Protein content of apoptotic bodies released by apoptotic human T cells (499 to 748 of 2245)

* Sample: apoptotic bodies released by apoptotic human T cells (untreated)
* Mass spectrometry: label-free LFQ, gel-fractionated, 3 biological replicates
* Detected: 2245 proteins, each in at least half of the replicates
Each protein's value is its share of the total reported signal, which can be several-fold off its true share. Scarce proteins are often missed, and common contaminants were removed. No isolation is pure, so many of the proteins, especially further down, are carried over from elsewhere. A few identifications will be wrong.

* Multifunctional protein CAD (CAD) [P27708] — 0.037%, usual location: cytoplasm and nucleus
* Leukosialin (SPN) [P16150] — 0.037%, usual location: membrane and cell projection
* Integrin alpha-4 (ITGA4) [P13612] — 0.037%, usual location: membrane
* Serine/threonine-protein phosphatase 2A 65 kDa regulatory subunit A alpha isoform (PPP2R1A) [P30153] — 0.037%, usual location: cytoplasm and nucleus
* Serine/arginine-rich splicing factor 3 (SRSF3) [P84103] — 0.037%, usual location: nucleus and cytoplasm
* S-adenosylmethionine synthase isoform type-2 (MAT2A) [P31153] — 0.036%
* Cytochrome b-c1 complex subunit 8 (UQCRQ) [O14949] — 0.036%, usual location: mitochondrion
* Annexin A11 (ANXA11) [P50995] — 0.036%, usual location: cytoplasm and melanosome
* Growth factor receptor-bound protein 2 (GRB2) [P62993] — 0.036%, usual location: nucleus and cytoplasm
* T-cell surface glycoprotein CD3 epsilon chain (CD3E) [P07766] — 0.036%, usual location: cell membrane
* ATP-dependent RNA helicase A (DHX9) [Q08211] — 0.036%, usual location: nucleus and nucleoplasm
* Aldo-keto reductase family 1 member B1 (AKR1B1) [P15121] — 0.036%, usual location: cytoplasm
* Dolichyl-diphosphooligosaccharide--protein glycosyltransferase 48 kDa subunit (DDOST) [P39656] — 0.036%, usual location: endoplasmic reticulum
* Aspartate--tRNA ligase, cytoplasmic (DARS1) [P14868] — 0.036%, usual location: cytoplasm and cytosol
* Neutral amino acid transporter B(0) (SLC1A5) [Q15758] — 0.036%, usual location: cell membrane and melanosome
* Adenylate kinase 2, mitochondrial (AK2) [P54819] — 0.036%, usual location: mitochondrion
* cAMP-dependent protein kinase catalytic subunit alpha (PRKACA) [P17612] — 0.036%, usual location: cytoplasm and cell membrane
* Cytochrome c oxidase subunit 5A, mitochondrial (COX5A) [P20674] — 0.036%, usual location: mitochondrion
* Ras-related protein Rab-10 (RAB10) [P61026] — 0.036%, usual location: cytoplasmic vesicle membrane and Golgi
* Alanine--tRNA ligase, cytoplasmic (AARS1) [P49588] — 0.035%, usual location: cytoplasm and nucleus
* Eukaryotic translation initiation factor 3 subunit C (EIF3C/EIF3CL) [Q99613] — 0.035%, usual location: cytoplasm
* Calcium-regulated heat-stable protein 1 (CARHSP1) [Q9Y2V2] — 0.035%, usual location: cytoplasm and p-body
* 26S proteasome non-ATPase regulatory subunit 12 (PSMD12) [O00232] — 0.035%
* Ubiquitin-conjugating enzyme E2 L3 (UBE2L3) [P68036] — 0.035%, usual location: nucleus and cytoplasm
* Small nuclear ribonucleoprotein E (SNRPE) [P62304] — 0.035%, usual location: cytoplasm and cytosol
* Ras GTPase-activating protein-binding protein 1 (G3BP1) [Q13283] — 0.035%, usual location: cytoplasm and cytosol
* Ras-related protein Rab-14 (RAB14) [P61106] — 0.035%, usual location: recycling endosome and early endosome membrane
* Eukaryotic translation initiation factor 6 (EIF6) [P56537] — 0.035%, usual location: cytoplasm and nucleus
* ADP-ribosylation factor 5 (ARF5) [P84085] — 0.035%, usual location: Golgi and cytoplasm
* Translin-associated protein X (TSNAX) [Q99598] — 0.034%, usual location: cytoplasm and perinuclear region
* Leucine--tRNA ligase, cytoplasmic (LARS1) [Q9P2J5] — 0.034%, usual location: cytoplasm
* Vacuolar protein sorting-associated protein 35 (VPS35) [Q96QK1] — 0.034%, usual location: cytoplasm and membrane
* Aldo-keto reductase family 1 member A1 (AKR1A1) [P14550] — 0.034%, usual location: cytoplasm and cytosol
* Ena/VASP-like protein (EVL) [Q9UI08] — 0.034%, usual location: cytoplasm and cytoskeleton
* X-ray repair cross-complementing protein 6 (XRCC6) [P12956] — 0.034%, usual location: nucleus and chromosome
* Plasma membrane calcium-transporting ATPase 4 (ATP2B4) [P23634] — 0.034%, usual location: cell membrane and cell projection
* 26S proteasome non-ATPase regulatory subunit 11 (PSMD11) [O00231] — 0.034%, usual location: nucleus and cytoplasm
* Non-selective voltage-gated ion channel VDAC3 (VDAC3) [Q9Y277] — 0.034%, usual location: mitochondrion and membrane
* RNA-binding protein 3 (RBM3) [P98179] — 0.034%, usual location: nucleus and cytoplasm
* CCHC-type zinc finger nucleic acid binding protein (CNBP) [P62633] — 0.034%, usual location: nucleus and cytoplasm
* Annexin A7 (ANXA7) [P20073] — 0.034%
* Interleukin enhancer-binding factor 2 (ILF2) [Q12905] — 0.033%, usual location: nucleus and nucleolus
* Ras-related protein Rab-5A (RAB5A) [P20339] — 0.033%, usual location: cell membrane and early endosome membrane
* NAD-dependent malic enzyme, mitochondrial (ME2) [P23368] — 0.033%, usual location: mitochondrion
* Cytochrome b-c1 complex subunit 2, mitochondrial (UQCRC2) [P22695] — 0.033%, usual location: mitochondrion
* Eukaryotic translation initiation factor 3 subunit J (EIF3J) [O75822] — 0.033%, usual location: cytoplasm
* Inosine-5'-monophosphate dehydrogenase 2 (IMPDH2) [P12268] — 0.033%, usual location: cytoplasm and nucleus
* Mitochondrial import receptor subunit TOM40 homolog (TOMM40) [O96008] — 0.033%, usual location: mitochondrion
* Aflatoxin B1 aldehyde reductase member 2 (AKR7A2) [O43488] — 0.033%, usual location: mitochondrion and Golgi
* Ribonucleoside-diphosphate reductase large subunit (RRM1) [P23921] — 0.033%, usual location: cytoplasm
* Ubiquitin-conjugating enzyme E2 D3 (UBE2D3) [P61077] — 0.033%, usual location: cell membrane and endosome membrane
* Intercellular adhesion molecule 2 (ICAM2) [P13598] — 0.033%, usual location: membrane and cell projection
* Casein kinase II subunit beta (CSNK2B) [P67870] — 0.032%, usual location: nucleus
* Transmembrane emp24 domain-containing protein 10 (TMED10) [P49755] — 0.032%, usual location: endoplasmic reticulum and Golgi
* X-ray repair cross-complementing protein 5 (XRCC5) [P13010] — 0.032%, usual location: nucleus and nucleolus
* Very long chain fatty acid elongase 5 (ELOVL5) [Q9NYP7] — 0.032%, usual location: endoplasmic reticulum and cell projection
* Caprin-1 (CAPRIN1) [Q14444] — 0.032%, usual location: cytoplasm and cytoplasmic ribonucleoprotein granule
* Dipeptidyl peptidase 1 (CTSC) [P53634] — 0.032%, usual location: lysosome
* Tubulin-folding cofactor B (TBCB) [Q99426] — 0.032%, usual location: cytoplasm and cytoskeleton
* Prefoldin subunit 5 (PFDN5) [Q99471] — 0.032%, usual location: nucleus and cytoplasm
* Annexin A5 (ANXA5) [P08758] — 0.032%
* Kinesin-1 heavy chain (KIF5B) [P33176] — 0.032%, usual location: cytoplasm and cytoskeleton
* Protein mago nashi homolog 2 (MAGOHB) [Q96A72] — 0.032%, usual location: nucleus
* Guanine nucleotide-binding protein G(I)/G(S)/G(T) subunit beta-2 (GNB2) [P62879] — 0.032%, usual location: cytoplasm and perinuclear region
* Valine--tRNA ligase (VARS1) [P26640] — 0.032%
* Exportin-1 (XPO1) [O14980] — 0.032%, usual location: cytoplasm and nucleus
* Glutamine amidotransferase-like class 1 domain-containing protein 3, mitochondrial (GATD3) [P0DPI2] — 0.032%, usual location: mitochondrion
* 3-hydroxyacyl-CoA dehydrogenase type-2 (HSD17B10) [Q99714] — 0.032%, usual location: mitochondrion
* Coatomer subunit beta' (COPB2) [P35606] — 0.031%, usual location: cytoplasm and cytosol
* Tripeptidyl-peptidase 2 (TPP2) [P29144] — 0.031%, usual location: cytoplasm and nucleus
* Eukaryotic translation initiation factor 4H (EIF4H) [Q15056] — 0.031%, usual location: cytoplasm and perinuclear region
* ADP-sugar pyrophosphatase (NUDT5) [Q9UKK9] — 0.031%, usual location: nucleus
* Plectin (PLEC) [Q15149] — 0.031%, usual location: cytoplasm and cytoskeleton
* Signal peptidase complex catalytic subunit SEC11A (SEC11A) [P67812] — 0.031%, usual location: endoplasmic reticulum
* Ras-related protein Rab-8A (RAB8A) [P61006] — 0.031%, usual location: cell membrane and Golgi
* Ubiquitin-like protein ISG15 (ISG15) [P05161] — 0.031%, usual location: cytoplasm and secreted
* ELAV-like protein 1 (ELAVL1) [Q15717] — 0.031%, usual location: cytoplasm and nucleus
* D-dopachrome decarboxylase (DDT/DDTL) [P30046] — 0.031%, usual location: cytoplasm
* Peptidyl-prolyl cis-trans isomerase F, mitochondrial (PPIF) [P30405] — 0.03%, usual location: mitochondrion
* Proteasome assembly chaperone 1 (PSMG1) [O95456] — 0.03%, usual location: cytoplasm and endoplasmic reticulum
* NADH dehydrogenase [ubiquinone] iron-sulfur protein 3, mitochondrial (NDUFS3) [O75489] — 0.03%, usual location: mitochondrion
* LIM and SH3 domain protein 1 (LASP1) [Q14847] — 0.03%, usual location: cytoplasm and cell cortex
* Mitogen-activated protein kinase 1 (MAPK1) [P28482] — 0.03%, usual location: cytoplasm and cytoskeleton
* Eukaryotic translation initiation factor 2 subunit 1 (EIF2S1) [P05198] — 0.03%, usual location: cytoplasm and stress granule
* ATP synthase F(0) complex subunit f, mitochondrial (ATP5MF) [P56134] — 0.03%, usual location: mitochondrion
* Tyrosine-protein kinase Lck (LCK) [P06239] — 0.03%, usual location: cell membrane and cytoplasm
* Chloride intracellular channel protein 4 (CLIC4) [Q9Y696] — 0.03%, usual location: cytoplasm and cytoskeleton
* Peptidyl-prolyl cis-trans isomerase NIMA-interacting 1 (PIN1) [Q13526] — 0.03%, usual location: nucleus and cytoplasm
* Signal peptidase complex subunit 3 (SPCS3) [P61009] — 0.03%, usual location: endoplasmic reticulum
* Cytochrome c oxidase subunit 5B, mitochondrial (COX5B) [P10606] — 0.03%, usual location: mitochondrion
* Aconitate hydratase, mitochondrial (ACO2) [Q99798] — 0.029%, usual location: mitochondrion
* Vacuolar protein sorting-associated protein 29 (VPS29) [Q9UBQ0] — 0.029%, usual location: cytoplasm and membrane
* 2',3'-cyclic-nucleotide 3'-phosphodiesterase (CNP) [P09543] — 0.029%, usual location: membrane and melanosome
* Density-regulated protein (DENR) [O43583] — 0.029%, usual location: cytoplasm
* Eukaryotic peptide chain release factor GTP-binding subunit ERF3A (GSPT1) [P15170] — 0.029%
* Thymocyte nuclear protein 1 (THYN1) [Q9P016] — 0.029%, usual location: nucleus
* Transcription factor A, mitochondrial (TFAM) [Q00059] — 0.029%, usual location: mitochondrion
* Signal peptidase complex subunit 2 (SPCS2) [Q15005] — 0.029%, usual location: endoplasmic reticulum
* Leucine-rich PPR motif-containing protein, mitochondrial (LRPPRC) [P42704] — 0.029%, usual location: mitochondrion and nucleus
* Phenylalanine--tRNA ligase beta subunit (FARSB) [Q9NSD9] — 0.029%, usual location: cytoplasm
* High mobility group protein B3 (HMGB3) [O15347] — 0.029%, usual location: nucleus and chromosome
* Destrin (DSTN) [P60981] — 0.029%
* PDZ and LIM domain protein 1 (PDLIM1) [O00151] — 0.029%, usual location: cytoplasm and cytoskeleton
* Marginal zone B- and B1-cell-specific protein (MZB1) [Q8WU39] — 0.029%, usual location: endoplasmic reticulum and secreted
* Tubulin alpha-1A chain (TUBA1A/TUBA3D/TUBA3C/…) [Q71U36] — 0.029%, usual location: cytoplasm and cytoskeleton
* Cytosolic non-specific dipeptidase (CNDP2) [Q96KP4] — 0.029%, usual location: cytoplasm
* 26S proteasome non-ATPase regulatory subunit 1 (PSMD1) [Q99460] — 0.029%
* Heterogeneous nuclear ribonucleoprotein D-like (HNRNPDL) [O14979] — 0.029%, usual location: nucleus and cytoplasm
* DNA damage-binding protein 1 (DDB1) [Q16531] — 0.028%, usual location: cytoplasm and nucleus
* Spliceosome RNA helicase DDX39B (DDX39B) [Q13838] — 0.028%, usual location: nucleus and cytoplasm
* Spermidine synthase (SRM) [P19623] — 0.028%
* Methylosome subunit pICln (CLNS1A) [P54105] — 0.028%, usual location: cytoplasm and cytosol
* Thioredoxin-related transmembrane protein 1 (TMX1) [Q9H3N1] — 0.028%, usual location: endoplasmic reticulum and mitochondrion
* Thioredoxin domain-containing protein 5 (TXNDC5) [Q8NBS9] — 0.028%, usual location: endoplasmic reticulum
* CTP synthase 1 (CTPS1) [P17812] — 0.028%, usual location: cytoplasm and cytosol
* Platelet-activating factor acetylhydrolase IB subunit beta (PAFAH1B1) [P43034] — 0.028%, usual location: cytoplasm and cytoskeleton
* Prolyl endopeptidase (PREP) [P48147] — 0.028%, usual location: cytoplasm
* Synaptogyrin-2 (SYNGR2) [O43760] — 0.028%, usual location: cytoplasmic vesicle membrane and cytoplasmic vesicle
* RNA-binding protein FUS (FUS) [P35637] — 0.028%, usual location: nucleus
* Programmed cell death protein 10 (PDCD10) [Q9BUL8] — 0.028%, usual location: cytoplasm and Golgi
* Eukaryotic translation elongation factor 1 epsilon-1 (EEF1E1) [O43324] — 0.028%, usual location: cytoplasm and cytosol
* Cytosol aminopeptidase (LAP3) [P28838] — 0.028%, usual location: cytoplasm
* Dihydropyrimidinase-related protein 2 (DPYSL2) [Q16555] — 0.028%, usual location: cytoplasm and cytosol
* Endoplasmic reticulum resident protein 29 (ERP29) [P30040] — 0.028%, usual location: endoplasmic reticulum and melanosome
* Diablo IAP-binding mitochondrial protein (DIABLO) [Q9NR28] — 0.028%, usual location: mitochondrion and cytoplasm
* Glucose-6-phosphate 1-dehydrogenase (G6PD) [P11413] — 0.028%, usual location: cytoplasm and cytosol
* Chromobox protein homolog 3 (CBX3) [Q13185] — 0.028%, usual location: nucleus
* Proteasome subunit beta type-9 (PSMB9) [P28065] — 0.028%, usual location: cytoplasm and nucleus
* Heterogeneous nuclear ribonucleoprotein Q (SYNCRIP) [O60506] — 0.027%, usual location: cytoplasm and microsome
* Phosphoribosylformylglycinamidine synthase (PFAS) [O15067] — 0.027%, usual location: cytoplasm
* DNA repair nuclease/redox regulator APEX1 (APEX1) [P27695] — 0.027%, usual location: nucleus and nucleolus
* Protein CutA (CUTA) [O60888] — 0.027%
* Serrate RNA effector molecule homolog (SRRT) [Q9BXP5] — 0.027%, usual location: nucleus and nucleoplasm
* ATPase inhibitor, mitochondrial (ATP5IF1) [Q9UII2] — 0.027%, usual location: mitochondrion
* NADH-cytochrome b5 reductase 3 (CYB5R3) [P00387] — 0.027%, usual location: endoplasmic reticulum and mitochondrion
* OCIA domain-containing protein 1 (OCIAD1) [Q9NX40] — 0.027%, usual location: endosome
* Alcohol dehydrogenase class-3 (ADH5) [P11766] — 0.027%, usual location: cytoplasm
* 26S proteasome regulatory subunit 7 (PSMC2) [P35998] — 0.027%, usual location: cytoplasm
* Alpha-soluble NSF attachment protein (NAPA) [P54920] — 0.027%, usual location: cell membrane
* C-X-C chemokine receptor type 4 (CXCR4) [P61073] — 0.027%, usual location: cell membrane and cell junction
* T-cell surface glycoprotein CD3 delta chain (CD3D) [P04234] — 0.027%, usual location: cell membrane
* Eukaryotic translation initiation factor 4E (EIF4E) [P06730] — 0.027%, usual location: cytoplasm and p-body
* Glutaredoxin-3 (GLRX3) [O76003] — 0.027%, usual location: cytoplasm and cytosol
* Dolichyl-diphosphooligosaccharide--protein glycosyltransferase subunit 2 (RPN2) [P04844] — 0.027%, usual location: endoplasmic reticulum
* Adenylosuccinate lyase (ADSL) [P30566] — 0.027%
* Acetyl-CoA acetyltransferase, mitochondrial (ACAT1) [P24752] — 0.027%, usual location: mitochondrion
* Sorcin (SRI) [P30626] — 0.027%, usual location: cytoplasm and sarcoplasmic reticulum membrane
* Huntingtin-interacting protein K (HYPK) [Q9NX55] — 0.027%, seen in 2 of 3, usual location: nucleus and cytoplasm
* Coatomer subunit alpha (COPA) [P53621] — 0.027%, usual location: cytoplasm and Golgi
* BolA-like protein 2 (BOLA2) [Q9H3K6] — 0.026%, usual location: cytoplasm and nucleus
* N-alpha-acetyltransferase 15, NatA auxiliary subunit (NAA15) [Q9BXJ9] — 0.026%, usual location: cytoplasm and nucleus
* Guanine nucleotide-binding protein G(I)/G(S)/G(O) subunit gamma-5 (GNG5) [P63218] — 0.026%, usual location: cell membrane
* Transportin-1 (TNPO1) [Q92973] — 0.026%, usual location: cytoplasm and nucleus
* Nuclear mitotic apparatus protein 1 (NUMA1) [Q14980] — 0.026%, usual location: nucleus and nucleoplasm
* Eukaryotic translation initiation factor 3 subunit G (EIF3G) [O75821] — 0.026%, usual location: cytoplasm and nucleus
* Cathepsin D (CTSD) [P07339] — 0.026%, usual location: lysosome and melanosome
* Large ribosomal subunit protein eL43 (RPL37A) [P61513] — 0.026%, seen in 2 of 3, usual location: cytoplasm
* eIF5-mimic protein 2 (BZW1) [Q7L1Q6] — 0.026%
* Thioredoxin-like protein 1 (TXNL1) [O43396] — 0.026%, usual location: cytoplasm and nucleus
* Ras-related protein Rab-1B (RAB1B/RAB1C) [Q9H0U4] — 0.026%, usual location: cytoplasm and membrane
* Mitochondrial 2-oxoglutarate/malate carrier protein (SLC25A11) [Q02978] — 0.026%, usual location: mitochondrion
* Signal recognition particle subunit SRP68 (SRP68) [Q9UHB9] — 0.026%, usual location: cytoplasm and nucleus
* Osteoclast-stimulating factor 1 (OSTF1) [Q92882] — 0.026%, usual location: cytoplasm
* Adapter SH3BGRL (SH3BGRL) [O75368] — 0.026%, usual location: cytoplasm and cytosol
* Protein arginine N-methyltransferase 5 (PRMT5) [O14744] — 0.026%, usual location: cytoplasm and nucleus
* Cation-independent mannose-6-phosphate receptor (IGF2R) [P11717] — 0.026%, usual location: Golgi and endosome membrane
* Succinate dehydrogenase [ubiquinone] flavoprotein subunit, mitochondrial (SDHA) [P31040] — 0.026%, usual location: mitochondrion
* Regulator of nonsense transcripts 1 (UPF1) [Q92900] — 0.026%, usual location: cytoplasm and p-body
* Peptidyl-prolyl cis-trans isomerase H (PPIH) [O43447] — 0.026%, usual location: nucleus and cytoplasm
* 26S proteasome non-ATPase regulatory subunit 8 (PSMD8) [P48556] — 0.026%
* AH receptor-interacting protein (AIP) [O00170] — 0.026%, usual location: cytoplasm
* Delta(14)-sterol reductase LBR (LBR) [Q14739] — 0.025%, usual location: nucleus and endoplasmic reticulum
* Asparagine--tRNA ligase, cytoplasmic (NARS1) [O43776] — 0.025%, usual location: cytoplasm
* Protein kinase C alpha type (PRKCA) [P17252] — 0.025%, usual location: cytoplasm and cell membrane
* Actin-related protein 2/3 complex subunit 2 (ARPC2) [O15144] — 0.025%, usual location: cytoplasm and cytoskeleton
* SRA stem-loop-interacting RNA-binding protein, mitochondrial (SLIRP) [Q9GZT3] — 0.025%, usual location: mitochondrion and nucleus
* Quinone oxidoreductase (CRYZ) [Q08257] — 0.025%, usual location: cytoplasm
* U1 small nuclear ribonucleoprotein A (SNRPA) [P09012] — 0.025%, usual location: nucleus
* Proteasome activator complex subunit 3 (PSME3) [P61289] — 0.025%, usual location: nucleus and cytoplasm
* CD81 antigen (CD81) [P60033] — 0.025%, usual location: cell membrane and basolateral cell membrane
* Aminoacyl tRNA synthase complex-interacting multifunctional protein 2 (AIMP2) [Q13155] — 0.025%, usual location: cytoplasm and cytosol
* Vesicle-associated membrane protein 3 (VAMP3) [Q15836] — 0.025%, usual location: early endosome membrane and recycling endosome membrane
* DNA-dependent protein kinase catalytic subunit (PRKDC) [P78527] — 0.025%, usual location: nucleus and nucleolus
* AP-2 complex subunit alpha-1 (AP2A1) [O95782] — 0.024%, usual location: cell membrane and membrane
* DNA replication licensing factor MCM6 (MCM6) [Q14566] — 0.024%, usual location: nucleus and chromosome
* Clathrin light chain A (CLTA) [P09496] — 0.024%, usual location: cytoplasmic vesicle membrane and membrane
* Tryptophan--tRNA ligase, cytoplasmic (WARS1) [P23381] — 0.024%, usual location: cytoplasm
* NSFL1 cofactor p47 (NSFL1C) [Q9UNZ2] — 0.024%, usual location: nucleus and Golgi
* Translation initiation factor eIF2B subunit alpha (EIF2B1) [Q14232] — 0.024%, usual location: cytoplasm and cytosol
* Splicing factor U2AF 35 kDa subunit (U2AF1) [Q01081] — 0.024%, usual location: nucleus
* Sterol carrier protein 2 (SCP2) [P22307] — 0.024%, usual location: peroxisome and cytoplasm
* Arginine--tRNA ligase, cytoplasmic (RARS1) [P54136] — 0.024%, usual location: cytoplasm and cytosol
* Intercellular adhesion molecule 3 (ICAM3) [P32942] — 0.024%, usual location: membrane
* Malignant T-cell-amplified sequence 1 (MCTS1) [Q9ULC4] — 0.024%, usual location: cytoplasm
* Heat shock 70 kDa protein 1A (HSPA1A/HSPA1B) [P0DMV8] — 0.024%, usual location: cytoplasm and nucleus
* NADH dehydrogenase [ubiquinone] 1 alpha subcomplex subunit 6 (NDUFA6) [P56556] — 0.023%, usual location: mitochondrion
* 26S proteasome non-ATPase regulatory subunit 6 (PSMD6) [Q15008] — 0.023%
* OCIA domain-containing protein 2 (OCIAD2) [Q56VL3] — 0.023%, usual location: endosome and mitochondrion
* Lupus La protein (SSB) [P05455] — 0.023%, usual location: nucleus
* Elongin-B (ELOB) [Q15370] — 0.023%, usual location: nucleus
* UDP-glucose:glycoprotein glucosyltransferase 1 (UGGT1) [Q9NYU2] — 0.023%, usual location: endoplasmic reticulum
* Obg-like ATPase 1 (OLA1) [Q9NTK5] — 0.023%, usual location: cytoplasm and nucleus
* Annexin A2 (ANXA2/ANXA2P2) [P07355] — 0.023%, usual location: secreted and extracellular space
* Heterogeneous nuclear ribonucleoprotein F (HNRNPF) [P52597] — 0.023%, usual location: nucleus and nucleoplasm
* Ras-related protein Rab-8B (RAB8B) [Q92930] — 0.023%, usual location: cell membrane and cytoplasmic vesicle
* Isocitrate dehydrogenase [NAD] subunit alpha, mitochondrial (IDH3A) [P50213] — 0.023%, usual location: mitochondrion
* Trifunctional purine biosynthetic protein adenosine-3 (GART) [P22102] — 0.023%
* F-actin-capping protein subunit alpha-2 (CAPZA2) [P47755] — 0.023%
* Eukaryotic translation initiation factor 2 subunit 3 (EIF2S3/EIF2S3B) [P41091] — 0.023%, usual location: cytoplasm and cytosol
* MICOS complex subunit MIC19 (CHCHD3) [Q9NX63] — 0.023%, usual location: mitochondrion and cytoplasm
* NADH dehydrogenase [ubiquinone] 1 beta subcomplex subunit 11, mitochondrial (NDUFB11) [Q9NX14] — 0.023%, seen in 2 of 3, usual location: mitochondrion
* Tubulin alpha-1C chain (TUBA1C) [Q9BQE3] — 0.023%, usual location: cytoplasm and cytoskeleton
* Protein RCC2 (RCC2) [Q9P258] — 0.023%, usual location: nucleus and nucleolus
* Vesicle-associated membrane protein 5 (VAMP5) [O95183] — 0.023%, usual location: cell membrane and endomembrane system
* Vesicular integral-membrane protein VIP36 (LMAN2) [Q12907] — 0.023%, usual location: endoplasmic reticulum and Golgi
* Nuclear transport factor 2 (NUTF2) [P61970] — 0.023%, seen in 2 of 3, usual location: cytoplasm and cytosol
* Methionine--tRNA ligase, cytoplasmic (MARS1) [P56192] — 0.022%, usual location: cytoplasm and cytosol
* Heterogeneous nuclear ribonucleoprotein A0 (HNRNPA0) [Q13151] — 0.022%, usual location: nucleus
* Ribose-phosphate pyrophosphokinase 2 (PRPS2) [P11908] — 0.022%
* Signal recognition particle 14 kDa protein (SRP14) [P37108] — 0.022%, usual location: cytoplasm
* Calpain small subunit 1 (CAPNS1) [P04632] — 0.022%, usual location: cytoplasm and cell membrane
* Lamina-associated polypeptide 2, isoform alpha (TMPO) [P42166] — 0.022%, usual location: nucleus and chromosome
* Isocitrate dehydrogenase [NADP] cytoplasmic (IDH1) [O75874] — 0.022%, usual location: cytoplasm and cytosol
* Deoxyhypusine synthase (DHPS) [P49366] — 0.022%
* Sterol O-acyltransferase 1 (SOAT1) [P35610] — 0.022%, usual location: endoplasmic reticulum
* Probable ATP-dependent RNA helicase DDX46 (DDX46) [Q7L014] — 0.022%, usual location: nucleus and cajal body
* Cytochrome c1, heme protein, mitochondrial (CYC1) [P08574] — 0.022%, usual location: mitochondrion
* 17S U2 SnRNP complex component HTATSF1 (HTATSF1) [O43719] — 0.022%, usual location: nucleus and chromosome
* Coatomer subunit beta (COPB1) [P53618] — 0.022%, usual location: cytoplasm and Golgi
* Serine/threonine-protein phosphatase 6 catalytic subunit (PPP6C) [O00743] — 0.022%, usual location: mitochondrion and cytoplasm
* Golgi apparatus protein 1 (GLG1) [Q92896] — 0.022%, usual location: Golgi and cytoplasm
* ADP-ribosylation factor-like protein 6-interacting protein 1 (ARL6IP1) [Q15041] — 0.022%, usual location: endomembrane system and endoplasmic reticulum
* Malectin (MLEC) [Q14165] — 0.022%, usual location: endoplasmic reticulum
* Poly [ADP-ribose] polymerase 1 (PARP1) [P09874] — 0.022%, usual location: chromosome and nucleus
* Actin-related protein 2/3 complex subunit 1B (ARPC1B) [O15143] — 0.022%, usual location: cytoplasm and cytoskeleton
* STE20/SPS1-related proline-alanine-rich protein kinase (STK39) [Q9UEW8] — 0.022%, seen in 2 of 3, usual location: cytoplasm and nucleus
* Histidine--tRNA ligase, cytoplasmic (HARS1) [P12081] — 0.022%, usual location: cytoplasm
* Tubulin-specific chaperone D (TBCD) [Q9BTW9] — 0.022%, usual location: cell junction and tight junction
* 26S proteasome regulatory subunit 8 (PSMC5) [P62195] — 0.021%, usual location: cytoplasm and nucleus
* Glutamine--tRNA ligase (QARS1) [P47897] — 0.021%, usual location: cytoplasm and cytosol
* Profilin-2 (PFN2) [P35080] — 0.021%, usual location: cytoplasm and cytoskeleton
* COP9 signalosome complex subunit 4 (COPS4) [Q9BT78] — 0.021%, usual location: cytoplasm and nucleus
* Guanine nucleotide-binding protein G(I)/G(S)/G(O) subunit gamma-2 (GNG2) [P59768] — 0.021%, seen in 2 of 3, usual location: cell membrane
* Endothelial differentiation-related factor 1 (EDF1) [O60869] — 0.021%, usual location: cytoplasm and nucleus
* Trifunctional enzyme subunit beta, mitochondrial (HADHB) [P55084] — 0.021%, usual location: mitochondrion and endoplasmic reticulum
* Small nuclear ribonucleoprotein-associated proteins B and B' (SNRPB/SNRPN) [P14678] — 0.021%, usual location: cytoplasm and cytosol
* Coatomer subunit zeta-1 (COPZ1) [P61923] — 0.021%, usual location: cytoplasm and Golgi
* L-xylulose reductase (DCXR) [Q7Z4W1] — 0.021%, usual location: membrane
* Protein SGT1 homolog (SUGT1) [Q9Y2Z0] — 0.021%, usual location: cytoplasm and nucleus
* 26S proteasome non-ATPase regulatory subunit 3 (PSMD3) [O43242] — 0.021%